Schizosaccharomyces pombe Uncharacterized protein C16E8.08 (SPAC16E8.08)

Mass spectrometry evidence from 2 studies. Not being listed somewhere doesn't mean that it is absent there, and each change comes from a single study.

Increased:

- Schizosaccharomyces pombe whole-cell lysates; phosphate-free medium for 12 h vs before starvation: 1.5×
- Schizosaccharomyces pombe whole-cell lysates; phosphate-free medium for 24 h vs before starvation: 1.6×
- culture medium of Schizosaccharomyces pombe cells grown in defined synthetic medium for 12 h; phosphate starvation for 12 h vs phosphate-replete medium: 2.2× (n=3)